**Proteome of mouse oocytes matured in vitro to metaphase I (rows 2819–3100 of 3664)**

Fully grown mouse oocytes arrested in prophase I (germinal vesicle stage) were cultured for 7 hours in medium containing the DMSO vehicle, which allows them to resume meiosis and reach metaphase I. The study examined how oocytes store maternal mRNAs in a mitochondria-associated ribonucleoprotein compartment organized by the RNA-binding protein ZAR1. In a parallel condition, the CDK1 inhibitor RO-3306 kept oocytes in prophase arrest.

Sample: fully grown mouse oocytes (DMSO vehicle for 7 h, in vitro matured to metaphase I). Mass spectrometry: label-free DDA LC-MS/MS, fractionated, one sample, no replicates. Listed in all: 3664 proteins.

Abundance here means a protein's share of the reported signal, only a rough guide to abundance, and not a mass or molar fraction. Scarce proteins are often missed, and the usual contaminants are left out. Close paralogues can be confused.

| rank | symbol | description | amount (ppm) |
| --- | --- | --- | --- |
| 2819 | Cc2d1a | Coiled-coil and C2 domain-containing protein 1A | 10 |
| 2820 | Mcm3ap | Germinal-center associated nuclear protein | 10 |
| 2821 | Dnajc21 | DnaJ homolog subfamily C member 21 | 10 |
| 2822 | Mest | Mesoderm-specific transcript protein | 10 |
| 2823 | Fam118b | Protein FAM118B | 10 |
| 2824 | Fnta | Protein farnesyltransferase/geranylgeranyltransferase type-1 subunit alpha | 10 |
| 2825 | Mri1 | Methylthioribose-1-phosphate isomerase | 10 |
| 2826 | Rpap1 | RNA polymerase II-associated protein 1 | 10 |
| 2827 | Washc5 | WASH complex subunit 5 | 10 |
| 2828 | Tbc1d10b | TBC1 domain family member 10B | 10 |
| 2829 | Synpo | Synaptopodin | 10 |
| 2830 | Nqo2 | Ribosyldihydronicotinamide dehydrogenase [quinone] | 10 |
| 2831 | Sart1 | U4/U6.U5 tri-snRNP-associated protein 1 | 10 |
| 2832 | Hyal2 | Hyaluronidase-2 | 10 |
| 2833 | Trafd1 | TRAF-type zinc finger domain-containing protein 1 | 10 |
| 2834 | Smarca2 | SWI/SNF-related matrix-associated actin-dependent regulator of chromatin subfamily A member 2 | 10 |
| 2835 | Ccdc134 | Coiled-coil domain-containing protein 134 | 10 |
| 2836 | Gns | N-acetylglucosamine-6-sulfatase | 10 |
| 2837 | Gprc5c | G-protein coupled receptor family C group 5 member C | 10 |
| 2838 | Aars2 | Alanine--tRNA ligase, mitochondrial | 10 |
| 2839 | Wfs1 | Wolframin | 10 |
| 2840 | Prpf31 | U4/U6 small nuclear ribonucleoprotein Prp31 | 10 |
| 2841 | Golph3l | Golgi phosphoprotein 3-like | 10 |
| 2842 | Capg | Macrophage-capping protein | 10 |
| 2843 | Wdsub1 | WD repeat, SAM and U-box domain-containing protein 1 | 10 |
| 2844 | Arhgef18 | Rho guanine nucleotide exchange factor 18 | 10 |
| 2845 | Msh6 | DNA mismatch repair protein Msh6 | 10 |
| 2846 | Scyl2 | SCY1-like protein 2 | 10 |
| 2847 | Tdrd12 | Putative ATP-dependent RNA helicase TDRD12 | 10 |
| 2848 | Thrap3 | Thyroid hormone receptor-associated protein 3 | 10 |
| 2849 | Hps6 | BLOC-2 complex member HPS6 | 10 |
| 2850 | Ado | 2-aminoethanethiol dioxygenase | 10 |
| 2851 | Mrps34 | Small ribosomal subunit protein mS34 | 10 |
| 2852 | Wwp2 | NEDD4-like E3 ubiquitin-protein ligase WWP2 | 10 |
| 2853 | Ppp3cb/Ppp3ca | Serine/threonine-protein phosphatase 2B catalytic subunit beta isoform | 10 |
| 2854 | Nemf | Ribosome quality control complex subunit NEMF | 10 |
| 2855 | Ccdc47 | PAT complex subunit CCDC47 | 10 |
| 2856 | Sumf2 | Inactive C-alpha-formylglycine-generating enzyme 2 | 10 |
| 2857 | Crabp2 | Cellular retinoic acid-binding protein 2 | 10 |
| 2858 | Sall4 | Sal-like protein 4 | 10 |
| 2859 | Tmem97 | Sigma intracellular receptor 2 | 10 |
| 2860 | Ldlrap1 | Low density lipoprotein receptor adapter protein 1 | 10 |
| 2861 | Minpp1 | Multiple inositol polyphosphate phosphatase 1 | 10 |
| 2862 | Bcar3 | Breast cancer anti-estrogen resistance protein 3 homolog | 9.9 |
| 2863 | Ndufb7 | NADH dehydrogenase [ubiquinone] 1 beta subcomplex subunit 7 | 9.9 |
| 2864 | Dcun1d5 | DCN1-like protein 5 | 9.9 |
| 2865 | Heatr5b | HEAT repeat-containing protein 5B | 9.9 |
| 2866 | Stra6 | Receptor for retinol uptake STRA6 | 9.9 |
| 2867 | Bmp2k | BMP-2-inducible protein kinase | 9.9 |
| 2868 | Tmcc3 | Transmembrane and coiled-coil domain protein 3 | 9.9 |
| 2869 | L2hgdh | L-2-hydroxyglutarate dehydrogenase, mitochondrial | 9.9 |
| 2870 | Stx6 | Syntaxin-6 | 9.9 |
| 2871 | Aldh1l1 | Cytosolic 10-formyltetrahydrofolate dehydrogenase | 9.9 |
| 2872 | Gnaq | Guanine nucleotide-binding protein G(q) subunit alpha | 9.9 |
| 2873 | Cog2 | Conserved oligomeric Golgi complex subunit 2 | 9.9 |
| 2874 | Mkln1 | Muskelin | 9.9 |
| 2875 | Hibch | 3-hydroxyisobutyryl-CoA hydrolase, mitochondrial | 9.8 |
| 2876 | Rprd2 | Regulation of nuclear pre-mRNA domain-containing protein 2 | 9.8 |
| 2877 | Lgalsl2 | Galectin-like protein 2 | 9.8 |
| 2878 | Dtd2 | D-aminoacyl-tRNA deacylase 2 | 9.8 |
| 2879 | Ptprj | Receptor-type tyrosine-protein phosphatase eta | 9.8 |
| 2880 | Galk2 | N-acetylgalactosamine kinase | 9.7 |
| 2881 | Exosc2 | Exosome complex component RRP4 | 9.7 |
| 2882 | Washc1 | WASH complex subunit 1 | 9.7 |
| 2883 | Slc27a2 | Long-chain fatty acid transport protein 2 | 9.7 |
| 2884 | Syt5 | Synaptotagmin-5 | 9.7 |
| 2885 | Piwil2 | Piwi-like protein 2 | 9.7 |
| 2886 | Trpm7 | Transient receptor potential cation channel subfamily M member 7 | 9.6 |
| 2887 | Cdk2 | Cyclin-dependent kinase 2 | 9.6 |
| 2888 | Med1 | Mediator of RNA polymerase II transcription subunit 1 | 9.6 |
| 2889 | Rfxap | Regulatory factor X-associated protein | 9.6 |
| 2890 | Usp2 | Ubiquitin carboxyl-terminal hydrolase 2 | 9.6 |
| 2891 | Dffa | DNA fragmentation factor subunit alpha | 9.6 |
| 2892 | Ublcp1 | Ubiquitin-like domain-containing CTD phosphatase 1 | 9.6 |
| 2893 | Nsun4 | 5-cytosine rRNA methyltransferase NSUN4 | 9.5 |
| 2894 | Pcm1 | Pericentriolar material 1 protein | 9.5 |
| 2895 | Shq1 | Protein SHQ1 homolog | 9.5 |
| 2896 | Xylb | Xylulose kinase | 9.5 |
| 2897 | Asf1b | Histone chaperone ASF1B | 9.5 |
| 2898 | Mrpl10 | Large ribosomal subunit protein uL10m | 9.5 |
| 2899 | Myg1 | MYG1 exonuclease | 9.5 |
| 2900 | Rsc1a1 | Regulatory solute carrier protein family 1 member 1 | 9.4 |
| 2901 | Ube4b | Ubiquitin conjugation factor E4 B | 9.4 |
| 2902 | Coq9 | Ubiquinone biosynthesis protein COQ9, mitochondrial | 9.4 |
| 2903 | Vps25 | Vacuolar protein-sorting-associated protein 25 | 9.4 |
| 2904 | Mrpl39 | Large ribosomal subunit protein mL39 | 9.4 |
| 2905 | Thumpd3 | tRNA (guanine(6)-N(2))-methyltransferase THUMP3 | 9.4 |
| 2906 | Hspb1 | Heat shock protein beta-1 | 9.4 |
| 2907 | Vps11 | Vacuolar protein sorting-associated protein 11 homolog | 9.4 |
| 2908 | Farp1 | FERM, ARHGEF and pleckstrin domain-containing protein 1 | 9.4 |
| 2909 | Romo1 | Reactive oxygen species modulator 1 | 9.4 |
| 2910 | Smu1 | WD40 repeat-containing protein SMU1 | 9.3 |
| 2911 | Tmem120a | Transmembrane protein 120A | 9.3 |
| 2912 | Hace1 | E3 ubiquitin-protein ligase HACE1 | 9.3 |
| 2913 | Lap3 | Cytosol aminopeptidase | 9.3 |
| 2914 | Snrpe | Small nuclear ribonucleoprotein E | 9.3 |
| 2915 | Cdipt | CDP-diacylglycerol--inositol 3-phosphatidyltransferase | 9.2 |
| 2916 | Stxbp3 | Syntaxin-binding protein 3 | 9.2 |
| 2917 | Cyp20a1 | Cytochrome P450 20A1 | 9.2 |
| 2918 | Nle1 | Notchless protein homolog 1 | 9.2 |
| 2919 | Ppp1r2 | Protein phosphatase inhibitor 2 | 9.2 |
| 2920 | Emd | Emerin | 9.2 |
| 2921 | Plrg1 | Pleiotropic regulator 1 | 9.2 |
| 2922 | Fut8 | Alpha-(1,6)-fucosyltransferase | 9.2 |
| 2923 | Stx7 | Syntaxin-7 | 9.2 |
| 2924 | Them4 | Acyl-coenzyme A thioesterase THEM4 | 9.2 |
| 2925 | Exoc3 | Exocyst complex component 3 | 9.2 |
| 2926 | Afmid | Kynurenine formamidase | 9.2 |
| 2927 | Edem2 | ER degradation-enhancing alpha-mannosidase-like protein 2 | 9.1 |
| 2928 | Crtap | Cartilage-associated protein | 9.1 |
| 2929 | Clptm1l | Lipid scramblase CLPTM1L | 9.1 |
| 2930 | Gna13 | Guanine nucleotide-binding protein subunit alpha-13 | 9.1 |
| 2931 | Cadps2 | Calcium-dependent secretion activator 2 | 9.1 |
| 2932 | Ngrn | Neugrin | 9.1 |
| 2933 | Abhd4 | (Lyso)-N-acylphosphatidylethanolamine lipase | 9.1 |
| 2934 | Rad50 | DNA repair protein RAD50 | 9.1 |
| 2935 | Jam2 | Junctional adhesion molecule B | 9.1 |
| 2936 | Stard13 | StAR-related lipid transfer protein 13 | 9.1 |
| 2937 | Snx1 | Sorting nexin-1 | 9.1 |
| 2938 | Smarcc1 | SWI/SNF complex subunit SMARCC1 | 9.1 |
| 2939 | Mocs3 | Adenylyltransferase and sulfurtransferase MOCS3 | 9.1 |
| 2940 | Oxa1l | Mitochondrial inner membrane protein OXA1L | 9 |
| 2941 | Yrdc | Threonylcarbamoyl-AMP synthase | 9 |
| 2942 | Rfc1 | Replication factor C subunit 1 | 9 |
| 2943 | Ddx41 | Probable ATP-dependent RNA helicase DDX41 | 9 |
| 2944 | Cd1d1/Cd1d2 | Antigen-presenting glycoprotein CD1d1 | 9 |
| 2945 | Naa25 | N-alpha-acetyltransferase 25, NatB auxiliary subunit | 9 |
| 2946 | Eif1b | Eukaryotic translation initiation factor 1b | 9 |
| 2947 | Dhx29 | ATP-dependent RNA helicase DHX29 | 9 |
| 2948 | Tmed4 | Transmembrane emp24 domain-containing protein 4 | 9 |
| 2949 | Atpaf1 | ATP synthase mitochondrial F1 complex assembly factor 1 | 9 |
| 2950 | Mrpl40 | Large ribosomal subunit protein mL40 | 8.9 |
| 2951 | Gpc4 | Glypican-4 | 8.9 |
| 2952 | Sgsm1 | Small G protein signaling modulator 1 | 8.9 |
| 2953 | Scrn3 | Secernin-3 | 8.9 |
| 2954 | Ppp2r1b | Serine/threonine-protein phosphatase 2A 65 kDa regulatory subunit A beta isoform | 8.9 |
| 2955 | Gpx6 | Glutathione peroxidase 6 | 8.9 |
| 2956 | Uri1 | Unconventional prefoldin RPB5 interactor | 8.9 |
| 2957 | Alg11 | GDP-Man:Man(3)GlcNAc(2)-PP-Dol alpha-1,2-mannosyltransferase | 8.9 |
| 2958 | Rph3a | Rabphilin-3A | 8.9 |
| 2959 | Abcf2 | ATP-binding cassette sub-family F member 2 | 8.8 |
| 2960 | Trappc1 | Trafficking protein particle complex subunit 1 | 8.8 |
| 2961 | Shtn1 | Shootin-1 | 8.8 |
| 2962 | Rims3 | Regulating synaptic membrane exocytosis protein 3 | 8.8 |
| 2963 | Bcl2l1 | Bcl-2-like protein 1 | 8.8 |
| 2964 | Pkp4 | Plakophilin-4 | 8.8 |
| 2965 | Tubgcp2 | Gamma-tubulin complex component 2 | 8.7 |
| 2966 | Egfr | Epidermal growth factor receptor | 8.7 |
| 2967 | Bcar1 | Breast cancer anti-estrogen resistance protein 1 | 8.7 |
| 2968 | Cdr2 | Cerebellar degeneration-related protein 2 | 8.7 |
| 2969 | Gucy2e | Retinal guanylyl cyclase 1 | 8.7 |
| 2970 | Glce | D-glucuronyl C5-epimerase | 8.7 |
| 2971 | Ascc2 | Activating signal cointegrator 1 complex subunit 2 | 8.7 |
| 2972 | Wars2 | Tryptophan--tRNA ligase, mitochondrial | 8.7 |
| 2973 | St7/St7l | Suppressor of tumorigenicity 7 protein | 8.7 |
| 2974 | Orc2 | Origin recognition complex subunit 2 | 8.7 |
| 2975 | Amfr | E3 ubiquitin-protein ligase AMFR | 8.7 |
| 2976 | Tanc1 | Protein TANC1 | 8.6 |
| 2977 | Stk38l | Serine/threonine-protein kinase 38-like | 8.6 |
| 2978 | C4b | Complement C4-B | 8.6 |
| 2979 | Hspa12a | Heat shock 70 kDa protein 12A | 8.6 |
| 2980 | Tk2 | Thymidine kinase 2, mitochondrial | 8.6 |
| 2981 | Fbxo40 | F-box only protein 40 | 8.6 |
| 2982 | Dmwd | Dystrophia myotonica WD repeat-containing protein | 8.6 |
| 2983 | Prpf4 | U4/U6 small nuclear ribonucleoprotein Prp4 | 8.6 |
| 2984 | Sfxn5 | Sideroflexin-5 | 8.6 |
| 2985 | Klhl18 | Kelch-like protein 18 | 8.6 |
| 2986 | Cluh | Clustered mitochondria protein homolog | 8.6 |
| 2987 | Kyat3 | Kynurenine--oxoglutarate transaminase 3 | 8.6 |
| 2988 | Wdr33 | pre-mRNA 3' end processing protein WDR33 | 8.6 |
| 2989 | Sephs1 | Selenide, water dikinase 1 | 8.5 |
| 2990 | Fbxl19 | F-box/LRR-repeat protein 19 | 8.5 |
| 2991 | Cdc23 | Cell division cycle protein 23 homolog | 8.5 |
| 2992 | Adss1 | Adenylosuccinate synthetase isozyme 1 | 8.5 |
| 2993 | Polg2 | DNA polymerase subunit gamma-2 | 8.5 |
| 2994 | Cnot9 | CCR4-NOT transcription complex subunit 9 | 8.5 |
| 2995 | Hps3 | BLOC-2 complex member HPS3 | 8.5 |
| 2996 | Ambra1 | Activating molecule in BECN1-regulated autophagy protein 1 | 8.5 |
| 2997 | Pi4ka | Phosphatidylinositol 4-kinase alpha | 8.4 |
| 2998 | Nudt16l1 | Tudor-interacting repair regulator protein | 8.4 |
| 2999 | Yipf2 | Protein YIPF2 | 8.4 |
| 3000 | Ears2 | Nondiscriminating glutamyl-tRNA synthetase EARS2, mitochondrial | 8.4 |
| 3001 | Pik3ca | Phosphatidylinositol 4,5-bisphosphate 3-kinase catalytic subunit alpha isoform | 8.4 |
| 3002 | Ppm1g | Protein phosphatase 1G | 8.4 |
| 3003 | Mbd3 | Methyl-CpG-binding domain protein 3 | 8.4 |
| 3004 | Snrnp70 | U1 small nuclear ribonucleoprotein 70 kDa | 8.4 |
| 3005 | Ago3 | Protein argonaute-3 | 8.4 |
| 3006 | Mug1/Mug2 | Murinoglobulin-1 | 8.4 |
| 3007 | Armh3 | Armadillo-like helical domain-containing protein 3 | 8.4 |
| 3008 | Abi2 | Abl interactor 2 | 8.3 |
| 3009 | Trmt10c | tRNA methyltransferase 10 homolog C | 8.3 |
| 3010 | Mib1 | E3 ubiquitin-protein ligase MIB1 | 8.3 |
| 3011 | Cdc73 | Parafibromin | 8.3 |
| 3012 | Tbl2 | Transducin beta-like protein 2 | 8.3 |
| 3013 | Fanci | Fanconi anemia group I protein homolog | 8.3 |
| 3014 | Dock7 | Dedicator of cytokinesis protein 7 | 8.3 |
| 3015 | Skap2 | Src kinase-associated phosphoprotein 2 | 8.3 |
| 3016 | Prkab2 | 5'-AMP-activated protein kinase subunit beta-2 | 8.3 |
| 3017 | Rbm12 | RNA-binding protein 12 | 8.3 |
| 3018 | Sycp2l | Synaptonemal complex protein 2-like | 8.2 |
| 3019 | Slc44a1 | Choline transporter-like protein 1 | 8.2 |
| 3020 | Plod1 | Procollagen-lysine,2-oxoglutarate 5-dioxygenase 1 | 8.2 |
| 3021 | Patj | InaD-like protein | 8.2 |
| 3022 | Snx4 | Sorting nexin-4 | 8.2 |
| 3023 | Kras | GTPase KRas | 8.2 |
| 3024 | Srsf10 | Serine/arginine-rich splicing factor 10 | 8.2 |
| 3025 | Sh3gl2 | Endophilin-A1 | 8.2 |
| 3026 | C2cd2 | C2 domain-containing protein 2 | 8.1 |
| 3027 | Golph3 | Golgi phosphoprotein 3 | 8.1 |
| 3028 | Smug1 | Single-strand selective monofunctional uracil DNA glycosylase | 8.1 |
| 3029 | Slc9a1 | Sodium/hydrogen exchanger 1 | 8.1 |
| 3030 | Apmap | Adipocyte plasma membrane-associated protein | 8.1 |
| 3031 | Pals2 | Protein PALS2 | 8.1 |
| 3032 | Fsd1l | FSD1-like protein | 8.1 |
| 3033 | Nubp2 | Cytosolic Fe-S cluster assembly factor NUBP2 | 8.1 |
| 3034 | Fpgt | Fucose-1-phosphate guanylyltransferase | 8.1 |
| 3035 | Prpf40a | Pre-mRNA-processing factor 40 homolog A | 8.1 |
| 3036 | Evi5 | Ecotropic viral integration site 5 protein | 8 |
| 3037 | Stau2 | Double-stranded RNA-binding protein Staufen homolog 2 | 8 |
| 3038 | Actn3 | Alpha-actinin-3 | 8 |
| 3039 | Fbxw11 | F-box/WD repeat-containing protein 11 | 8 |
| 3040 | Epn2 | Epsin-2 | 8 |
| 3041 | Cnnm4 | Metal transporter CNNM4 | 7.9 |
| 3042 | Slc7a6 | Y+L amino acid transporter 2 | 7.9 |
| 3043 | Anapc7 | Anaphase-promoting complex subunit 7 | 7.9 |
| 3044 | Rbks | Ribokinase | 7.9 |
| 3045 | Tacc1 | Transforming acidic coiled-coil-containing protein 1 | 7.9 |
| 3046 | Ibtk | Inhibitor of Bruton tyrosine kinase | 7.8 |
| 3047 | Scyl1 | N-terminal kinase-like protein | 7.8 |
| 3048 | Entpd5 | Ectonucleoside triphosphate diphosphohydrolase 5 | 7.8 |
| 3049 | Slc25a32 | Solute carrier family 25 member 32 | 7.8 |
| 3050 | Tbc1d13 | TBC1 domain family member 13 | 7.8 |
| 3051 | Nudt19 | Acyl-coenzyme A diphosphatase NUDT19 | 7.8 |
| 3052 | Naa10 | N-alpha-acetyltransferase 10 | 7.8 |
| 3053 | Bckdha | 2-oxoisovalerate dehydrogenase subunit alpha, mitochondrial | 7.8 |
| 3054 | Stxbp1 | Syntaxin-binding protein 1 | 7.7 |
| 3055 | Gigyf2 | GRB10-interacting GYF protein 2 | 7.7 |
| 3056 | Dip2b | Disco-interacting protein 2 homolog B | 7.7 |
| 3057 | Emc1 | ER membrane protein complex subunit 1 | 7.7 |
| 3058 | Fam107b | Protein FAM107B | 7.7 |
| 3059 | Smpd1 | Sphingomyelin phosphodiesterase | 7.7 |
| 3060 | Orc3 | Origin recognition complex subunit 3 | 7.6 |
| 3061 | Snx27 | Sorting nexin-27 | 7.6 |
| 3062 | Wdr45 | WD repeat domain phosphoinositide-interacting protein 4 | 7.6 |
| 3063 | Yme1l1 | ATP-dependent zinc metalloprotease YME1L1 | 7.6 |
| 3064 | Katnb1 | Katanin p80 WD40 repeat-containing subunit B1 | 7.6 |
| 3065 | Limk2 | LIM domain kinase 2 | 7.6 |
| 3066 | Bax | Apoptosis regulator BAX | 7.6 |
| 3067 | Slc39a10 | Zinc transporter ZIP10 | 7.6 |
| 3068 | Wdr12 | Ribosome biogenesis protein WDR12 | 7.5 |
| 3069 | Casp2 | Caspase-2 | 7.5 |
| 3070 | Tmx3 | Protein disulfide-isomerase TMX3 | 7.5 |
| 3071 | Cad | Multifunctional protein CAD | 7.5 |
| 3072 | Dock5 | Dedicator of cytokinesis protein 5 | 7.5 |
| 3073 | Zfyve1 | Zinc finger FYVE domain-containing protein 1 | 7.5 |
| 3074 | Mrpl58 | Large ribosomal subunit protein mL62 | 7.5 |
| 3075 | Slc25a17 | Peroxisomal membrane protein PMP34 | 7.4 |
| 3076 | Sord | Sorbitol dehydrogenase | 7.4 |
| 3077 | Ksr1 | Kinase suppressor of Ras 1 | 7.4 |
| 3078 | Stk3 | Serine/threonine-protein kinase 3 | 7.4 |
| 3079 | Patl1 | Protein PAT1 homolog 1 | 7.4 |
| 3080 | Lyrm4 | LYR motif-containing protein 4 | 7.4 |
| 3081 | Snx15 | Sorting nexin-15 | 7.4 |
| 3082 | Cdh3 | Cadherin-3 | 7.4 |
| 3083 | Pex16 | Peroxisomal membrane protein PEX16 | 7.4 |
| 3084 | Prkd2 | Serine/threonine-protein kinase D2 | 7.4 |
| 3085 | Ralgps2 | Ras-specific guanine nucleotide-releasing factor RalGPS2 | 7.4 |
| 3086 | Fkbp15 | FK506-binding protein 15 | 7.4 |
| 3087 | Katna1 | Katanin p60 ATPase-containing subunit A1 | 7.3 |
| 3088 | Mul1 | Mitochondrial ubiquitin ligase activator of NFKB 1 | 7.3 |
| 3089 | Plxnc1 | Plexin-C1 | 7.3 |
| 3090 | Naa20 | N-alpha-acetyltransferase 20 | 7.3 |
| 3091 | Iqgap2 | Ras GTPase-activating-like protein IQGAP2 | 7.3 |
| 3092 | Phf1 | PHD finger protein 1 | 7.3 |
| 3093 | Ncoa5 | Nuclear receptor coactivator 5 | 7.3 |
| 3094 | Ggps1 | Geranylgeranyl pyrophosphate synthase | 7.3 |
| 3095 | Resf1 | Retroelement silencing factor 1 | 7.3 |
| 3096 | Snap91 | Clathrin coat assembly protein AP180 | 7.3 |
| 3097 | Lnpep | Leucyl-cystinyl aminopeptidase | 7.3 |
| 3098 | Isoc2a | Isochorismatase domain-containing protein 2A | 7.3 |
| 3099 | Lrrc28 | Leucine-rich repeat-containing protein 28 | 7.2 |
| 3100 | Osbp2 | Oxysterol-binding protein 2 | 7.2 |